wu:fi46h04 (Band 4.1-like protein 2) in Danio rerio

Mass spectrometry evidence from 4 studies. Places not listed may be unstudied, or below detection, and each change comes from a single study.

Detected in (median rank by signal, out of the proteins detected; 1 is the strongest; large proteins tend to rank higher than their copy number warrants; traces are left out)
embryo | #1300 of 7700 (1 study)
liver | #3100 of 5200 (1 study)

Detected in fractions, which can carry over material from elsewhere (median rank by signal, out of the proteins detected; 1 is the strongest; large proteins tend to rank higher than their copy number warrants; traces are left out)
retina photoreceptors, outer segments | #160 of 1000 (1 study)
lens, nucleus | #260 of 1500 (1 study)
lens, cortex | #430 of 1600 (1 study)

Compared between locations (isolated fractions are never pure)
lens nucleus vs lens cortex — lens of adult wild-type AB zebrafish — 2.2x higher (n=3)